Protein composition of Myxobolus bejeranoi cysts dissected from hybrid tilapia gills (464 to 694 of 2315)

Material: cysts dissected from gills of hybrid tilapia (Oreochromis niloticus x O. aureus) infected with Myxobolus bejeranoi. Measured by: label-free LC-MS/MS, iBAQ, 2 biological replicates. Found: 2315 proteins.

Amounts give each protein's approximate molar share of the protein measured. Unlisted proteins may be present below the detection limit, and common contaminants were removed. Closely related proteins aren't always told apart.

| gene or accession | protein | amount (%) | seen in |
| --- | --- | --- | --- |
| TPM4 | tropomyosin alpha-1 | 0.025 | 2/2 |
| dbi | diazepam binding inh | 0.025 | 2/2 |
| PSMA4 | proteasome 20S subu | 0.025 | 2/2 |
| tbca | tubulin folding cof | 0.025 | 2/2 |
| cdc42l | cell division co | 0.025 | 2/2 |
| ENSONIP00000061114.1 |  | 0.025 | 2/2 |
| ppp1cab | serine/threonine- | 0.024 | 2/2 |
| septin7b | septin 7b | 0.024 | 2/2 |
| aldh1a2 | Oreochromis nilot | 0.024 | 2/2 |
| ENSONIP00000059845.1 |  | 0.024 | 2/2 |
| ckba | creatine kinase B | 0.024 | 2/2 |
| C_TRINITY_DN8772_c0_g1_i1_i1.p1 |  | 0.024 | 2/2 |
| A_TRINITY_DN1451_c0_g1_i2_i1.p1 |  | 0.024 | 2/2 |
| C_TRINITY_DN2576_c0_g1_i1_i1.p1 |  | 0.024 | 2/2 |
| B_TRINITY_DN51935_c0_g1_i2_i1.p1 |  | 0.024 | 2/2 |
| ssr4 | signal sequence re | 0.024 | 2/2 |
| jupa | junction plakoglobi | 0.023 | 2/2 |
| ENSONIP00000066162.1 | hemoglobin embryonic subunit alpha-li | 0.023 | 2/2 |
| srsf2b | serine/arginine-r | 0.023 | 2/2 |
| ckmt2a | creatine kinase S | 0.023 | 2/2 |
| cct8 | chaperonin contain | 0.023 | 2/2 |
| A_TRINITY_DN5870_c0_g1_i2_i1.p1 |  | 0.023 | 2/2 |
| ENSONIP00000044288.1 | keratin, type I cytoskeletal 18 | 0.023 | 2/2 |
| psmb2 | proteasome 20S su | 0.023 | 2/2 |
| hspd1 | heat shock protei | 0.023 | 2/2 |
| reep5 | receptor accessory pr | 0.023 | 2/2 |
| ENSONIP00000039810.1 | acyl-CoA-binding protein | 0.023 | 2/2 |
| pdcd5 | programmed cell dea | 0.023 | 2/2 |
| B_TRINITY_DN59492_c0_g1_i5_i1.p1 |  | 0.023 | 2/2 |
| rars1 | arginyl-tRNA synth | 0.023 | 2/2 |
| phb | prohibitin | 0.023 | 2/2 |
| ENSONIP00000037546.1 | cell division cycle 42 | 0.023 | 2/2 |
| iars1 | isoleucyl-tRNA syn | 0.023 | 2/2 |
| rbbp4 | histone-binding pro | 0.023 | 2/2 |
| atp5f1e | ATP synthase F1 | 0.022 | 2/2 |
| rac1b | ras-related C3 botu | 0.022 | 2/2 |
| psma2a | proteasome 20S su | 0.022 | 2/2 |
| ndufc2 | NADH dehydrogena | 0.022 | 2/2 |
| tnni2a.4 | troponin I, fast s | 0.022 | 2/2 |
| B_TRINITY_DN57259_c0_g1_i3_i1.p1 |  | 0.022 | 2/2 |
| cfl1 | cofilin 1 | 0.022 | 2/2 |
| ANP32E | acidic (leucine- | 0.022 | 2/2 |
| rpl10 | ribosomal protein | 0.022 | 2/2 |
| mpst | thiosulfate sulfurt | 0.022 | 2/2 |
| B_TRINITY_DN58011_c0_g1_i1_i1.p1 |  | 0.022 | 2/2 |
| psmc5 | proteasome 26S sub | 0.022 | 2/2 |
| dad1 | defender against cel | 0.022 | 2/2 |
| ENSONIP00000053318.1 | GLI pathogenesis-related 2 | 0.022 | 2/2 |
| srsf6a | serine and argini | 0.022 | 2/2 |
| C_TRINITY_DN28339_c0_g1_i1_i1.p1 |  | 0.022 | 2/2 |
| PLS3 | plastin 3 | 0.022 | 2/2 |
| idh1 | isocitrate dehydro | 0.021 | 2/2 |
| ncl | nucleolin | 0.021 | 2/2 |
| B_TRINITY_DN54898_c0_g1_i2_i1.p1 |  | 0.021 | 2/2 |
| D_TRINITY_DN266_c0_g1_i2_i1.p1 |  | 0.021 | 2/2 |
| uqcrc1 | ubiquinol-cytochro | 0.021 | 2/2 |
| ENSONIP00000014781.2 | calcium/calmodulin-dependent protein | 0.021 | 2/2 |
| ENSONIP00000063677.1 |  | 0.021 | 2/2 |
| ENSONIP00000064367.1 |  | 0.021 | 2/2 |
| pcna | proliferating cell | 0.021 | 2/2 |
| C_TRINITY_DN82144_c0_g1_i1_i1.p1 |  | 0.021 | 2/2 |
| cox7a2l | cytochrome c oxid | 0.021 | 2/2 |
| pa2g4b | proliferation-as | 0.021 | 2/2 |
| ENSONIP00000000818.2 | complement C5 | 0.021 | 2/2 |
| VAMP3 | vesicle associated | 0.021 | 2/2 |
| vclb | vinculin b | 0.02 | 2/2 |
| eif1b | eukaryotic transla | 0.02 | 2/2 |
| ACTN4 | alpha-actinin-4 | 0.02 | 2/2 |
| C_TRINITY_DN1670_c0_g1_i1_i1.p1 |  | 0.02 | 2/2 |
| C_TRINITY_DN1751_c0_g1_i1_i1.p1 |  | 0.02 | 2/2 |
| rab18b | ras-related protein | 0.02 | 2/2 |
| atp5pb | ATP synthase per | 0.02 | 2/2 |
| cavin2a | caveolae-associate | 0.02 | 2/2 |
| ENSONIP00000064034.1 | C-reactive protein | 0.02 | 2/2 |
| ATP8B1 | ATPase phospholip | 0.02 | 2/2 |
| ENSONIP00000032584.1 |  | 0.02 | 2/2 |
| ENSONIP00000009146.2 | neural cell adhesion molecule 3 | 0.02 | 2/2 |
| ENSONIP00000072519.1 |  | 0.02 | 2/2 |
| A_TRINITY_DN1120_c0_g1_i1_i1.p1 |  | 0.02 | 2/2 |
| aldh9a1a.1 | aldehyde dehy | 0.02 | 2/2 |
| cct3 | chaperonin containi | 0.02 | 2/2 |
| RTN4 | reticulon-1-A | 0.02 | 2/2 |
| ENSONIP00000049272.1 | ras-related protein rab7 | 0.02 | 2/2 |
| gfpt1 | glutamine--fructos | 0.02 | 2/2 |
| rplp2 | ribosomal protein, l | 0.019 | 2/2 |
| dbnlb | drebrin like | 0.019 | 2/2 |
| C_TRINITY_DN4793_c0_g1_i1_i1.p1 |  | 0.019 | 2/2 |
| glrx3 | glutaredoxin 3 | 0.019 | 2/2 |
| scgn | secretagogin | 0.019 | 2/2 |
| ak2 | adenylate kinase 2 | 0.019 | 2/2 |
| B_TRINITY_DN59240_c1_g1_i1_i1.p1 |  | 0.019 | 2/2 |
| A_TRINITY_DN12040_c0_g1_i1_i1.p1 |  | 0.019 | 2/2 |
| C_TRINITY_DN403626_c0_g1_i1_i1.p1 |  | 0.019 | 2/2 |
| anxa13 | annexin A13 | 0.019 | 2/2 |
| dldh | dihydrolipoamide dehyd | 0.019 | 2/2 |
| prdx3 | peroxiredoxin 3 | 0.019 | 2/2 |
| ENSONIP00000001198.2 | intermediate filament protein ON3 | 0.019 | 2/2 |
| S100P | protein S100-P | 0.019 | 2/2 |
| nudt5 | nudix (nucleoside | 0.019 | 2/2 |
| snd1 | staphylococcal nucl | 0.019 | 2/2 |
| cltca | clathrin heavy chain | 0.019 | 2/2 |
| ENSONIP00000075140.1 | ladderlectin-like | 0.019 | 2/2 |
| ENSONIP00000078172.1 |  | 0.019 | 2/2 |
| pvalb4 | parvalbumin beta | 0.018 | 2/2 |
| psma6b | proteasome subunit | 0.018 | 2/2 |
| sncga | synuclein gamma | 0.018 | 2/2 |
| hadhab | trifunctional en | 0.018 | 2/2 |
| hibadhb | 3-hydroxyisobuty | 0.018 | 2/2 |
| ENSONIP00000041260.1 | tubulin alpha chain-like | 0.018 | 2/2 |
| ENSONIP00000047002.1 |  | 0.018 | 2/2 |
| eif3f | eukaryotic transl | 0.018 | 2/2 |
| lbr | lamin B receptor | 0.018 | 2/2 |
| ENSONIP00000005248.2 |  | 0.018 | 2/2 |
| B_TRINITY_DN53856_c0_g1_i3_i1.p1 |  | 0.018 | 2/2 |
| B_TRINITY_DN57698_c0_g2_i3_i1.p1 |  | 0.018 | 2/2 |
| lgals3b | galectin-3 | 0.018 | 2/2 |
| npepps | aminopeptidase puro | 0.018 | 2/2 |
| cltb | clathrin light chain | 0.018 | 2/2 |
| s100u | tol-Pal system pro | 0.018 | 2/2 |
| mapk3 | mitogen-activated p | 0.018 | 2/2 |
| anxa2a | annexin A2a | 0.018 | 2/2 |
| clta | clathrin light chain | 0.018 | 2/2 |
| zgc:101765 | glyoxal reduct | 0.018 | 2/2 |
| fam49ba | family with sequ | 0.018 | 2/2 |
| rtn3 | reticulon 3 | 0.018 | 2/2 |
| si:ch211-107o10.3 | retino | 0.018 | 2/2 |
| stoml3b | erythrocyte ban | 0.017 | 2/2 |
| mpx | myeloid-specific pero | 0.017 | 2/2 |
| sqor | sulfide quinone oxi | 0.017 | 2/2 |
| ppil1 | peptidylprolyl iso | 0.017 | 2/2 |
| PTGR1 | prostaglandin redu | 0.017 | 2/2 |
| A_TRINITY_DN5978_c0_g1_i7_i1.p1 |  | 0.017 | 2/2 |
| IQSEC1 | IQ motif and SEC | 0.017 | 2/2 |
| hsd17b12a | hydroxysteroid | 0.017 | 2/2 |
| dlat | dihydrolipoamide S | 0.017 | 2/2 |
| psmb4 | proteasome 20S subun | 0.017 | 2/2 |
| uqcrc2b | cytochrome b-c1 | 0.017 | 2/2 |
| ppp3ccb | serine/threonine- | 0.017 | 2/2 |
| park7 | Parkinsonism associ | 0.017 | 2/2 |
| rpn2 | ribophorin II | 0.017 | 2/2 |
| C_TRINITY_DN1132_c0_g1_i1_i1.p1 |  | 0.017 | 2/2 |
| khdrbs1a | KH domain-contain | 0.017 | 2/2 |
| tmpob | lamina-associated p | 0.017 | 2/2 |
| ENSONIP00000054316.1 |  | 0.017 | 2/2 |
| VAPB | vesicle-associated | 0.017 | 2/2 |
| mvp | major vault protein | 0.017 | 2/2 |
| ctsba | cathepsin Ba | 0.017 | 2/2 |
| cox6a1 | cytochrome c oxida | 0.017 | 2/2 |
| VASP | vasodilator stimul | 0.017 | 2/2 |
| flot1b | flotillin-1 | 0.016 | 2/2 |
| CREB1 | cyclic AMP-respons | 0.016 | 2/2 |
| psmb8a | proteasome 20S subu | 0.016 | 2/2 |
| aldh7a1 | aldehyde dehydro | 0.016 | 2/2 |
| srsf7a | serine and argin | 0.016 | 2/2 |
| rab1ab | RAB1A, member RA | 0.016 | 2/2 |
| eif3k | eukaryotic transl | 0.016 | 2/2 |
| psmd8 | proteasome 26S su | 0.016 | 2/2 |
| ATP6V1A | ATPase H+ transp | 0.016 | 2/2 |
| ENSONIP00000041484.1 |  | 0.016 | 2/2 |
| psmc2 | proteasome 26S sub | 0.016 | 2/2 |
| C_TRINITY_DN1372_c0_g1_i1_i1.p1 |  | 0.016 | 2/2 |
| A_TRINITY_DN13142_c0_g1_i2_i1.p1 |  | 0.016 | 2/2 |
| ENSONIP00000026671.1 | U6 snRNA-associated Sm-like protein | 0.016 | 2/2 |
| mgst1.2 | microsomal glutathi | 0.016 | 2/2 |
| tmed10 | transmembrane p24 t | 0.016 | 2/2 |
| eno1b | enolase 1b, (alpha) | 0.016 | 2/2 |
| akr1b1.2 | aldose reductase | 0.016 | 2/2 |
| snx1a | sorting nexin-1 | 0.016 | 2/2 |
| syncripl | heterogeneous | 0.016 | 2/2 |
| B_TRINITY_DN56534_c0_g1_i1_i1.p1 |  | 0.016 | 2/2 |
| B_TRINITY_DN57568_c0_g4_i3_i1.p1 |  | 0.016 | 2/2 |
| etfa | electron transfer f | 0.016 | 2/2 |
| kpnb1 | karyopherin subunit | 0.016 | 2/2 |
| ENSONIP00000056155.1 | complement component c3a, duplicate | 0.016 | 2/2 |
| B_TRINITY_DN53995_c0_g1_i2_i1.p1 |  | 0.015 | 2/2 |
| atox1 | antioxidant 1 copper | 0.015 | 2/2 |
| slc25a12 | calcium-bindin | 0.015 | 2/2 |
| B_TRINITY_DN58591_c0_g1_i1_i1.p1 |  | 0.015 | 2/2 |
| aldh2.2 | aldehyde dehydroge | 0.015 | 2/2 |
| ENSONIP00000066366.1 | pre-mRNA processing factor 19 | 0.015 | 2/2 |
| nnt | NAD(P) transhydrogen | 0.015 | 2/2 |
| C_TRINITY_DN3279_c0_g1_i4_i1.p1 |  | 0.015 | 2/2 |
| D_TRINITY_DN8559_c0_g1_i1_i1.p1 |  | 0.015 | 2/2 |
| tmed9 | transmembrane p24 tra | 0.015 | 2/2 |
| pkmb | pyruvate kinase M1/2 | 0.015 | 2/2 |
| D_TRINITY_DN8799_c0_g1_i1_i1.p1 |  | 0.015 | 1/2 |
| A_TRINITY_DN137_c0_g1_i16_i1.p2 |  | 0.015 | 2/2 |
| hadhb | hydroxyacyl-CoA de | 0.015 | 2/2 |
| ENSONIP00000050181.1 |  | 0.015 | 2/2 |
| rpn1 | ribophorin I | 0.015 | 2/2 |
| ybx1 | Y-box binding prot | 0.015 | 2/2 |
| eif2s1b | eukaryotic tran | 0.015 | 2/2 |
| gmds | GDP-mannose 4,6-de | 0.015 | 2/2 |
| cd63 | CD63 molecule | 0.015 | 2/2 |
| esd | esterase D | 0.015 | 2/2 |
| ENSONIP00000078773.1 | ependymin | 0.015 | 2/2 |
| ACP1 | acid phosphatase 1 | 0.015 | 2/2 |
| B_TRINITY_DN58661_c0_g7_i1_i1.p1 |  | 0.015 | 2/2 |
| C_TRINITY_DN68671_c0_g1_i1_i1.p1 |  | 0.015 | 2/2 |
| A_TRINITY_DN4896_c0_g1_i1_i1.p1 |  | 0.015 | 2/2 |
| gstt1b | glutathione S-transf | 0.015 | 2/2 |
| COL6A1 | collagen, type VI, | 0.015 | 2/2 |
| tbcb | tubulin folding cof | 0.015 | 2/2 |
| lcat | lecithin-cholesterol | 0.015 | 2/2 |
| aars1 | alanyl-tRNA synthetas | 0.014 | 2/2 |
| ostf1 | osteoclast stimula | 0.014 | 2/2 |
| uqcrc2a | ubiquinol-cytochr | 0.014 | 2/2 |
| gpib | glucose-6-phosphate | 0.014 | 2/2 |
| D_TRINITY_DN1591_c0_g1_i2_i1.p1 |  | 0.014 | 2/2 |
| anp32a | acidic nuclear ph | 0.014 | 2/2 |
| rpl17 | ribosomal protein L | 0.014 | 2/2 |
| ENSONIP00000076180.1 |  | 0.014 | 2/2 |
| cmpk1 | cytidine/uridine m | 0.014 | 2/2 |
| mybpc2b | myosin-binding pr | 0.014 | 2/2 |
| ppm1a | protein phosphatas | 0.014 | 2/2 |
| rpl26 | 60S ribosomal prot | 0.014 | 2/2 |
| D_TRINITY_DN363_c0_g1_i1_i1.p1 |  | 0.014 | 2/2 |
| rhogb | rho-related GTP-bi | 0.014 | 2/2 |
| c8g | complement C8 gamma c | 0.014 | 1/2 |
| fkbp2 | FKBP prolyl isome | 0.014 | 2/2 |
| ada | adenosine deaminase | 0.014 | 2/2 |
| ndufs5 | NADH:ubiquinone | 0.014 | 2/2 |
| ENSONIP00000066654.1 |  | 0.014 | 2/2 |
| G6PD | glucose-6-phosphat | 0.014 | 2/2 |
| ENSONIP00000052374.1 |  | 0.014 | 2/2 |
| pdcd6ip | programmed cell | 0.014 | 2/2 |
| ENSONIP00000018599.2 | alpha-2-macroglobulin | 0.014 | 2/2 |
| ENSONIP00000079648.1 | haptoglobin | 0.014 | 2/2 |
| apoa4a | apolipoprotein A | 0.013 | 2/2 |
| mapre1b | microtubule associ | 0.013 | 2/2 |
| C_TRINITY_DN2044_c0_g1_i2_i1.p1 |  | 0.013 | 2/2 |